## phoH2 (Protein PhoH2) in Mycobacterium tuberculosis

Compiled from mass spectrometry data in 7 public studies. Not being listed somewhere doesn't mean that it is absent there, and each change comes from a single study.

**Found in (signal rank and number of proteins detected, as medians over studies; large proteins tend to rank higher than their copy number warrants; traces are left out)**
• cultured cells; rank 870 of 2100 (7 studies, 680 to 1700)

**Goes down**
• corramycin (0.125x MIC, 5 d) vs DMSO — Mycobacterium tuberculosis H37Ra cells grown in 7H9 medium with OADC — 1.9× (n=4)
• acid stress pH 4.5 vs pH 6.5 — cell lysate of Mycobacterium tuberculosis clinical isolate S169 cultures — 15× (n=3)
• streptomycin and telaprevir vs streptomycin alone — cell pellets of Mycobacterium tuberculosis cultures — 1.6× (n=3)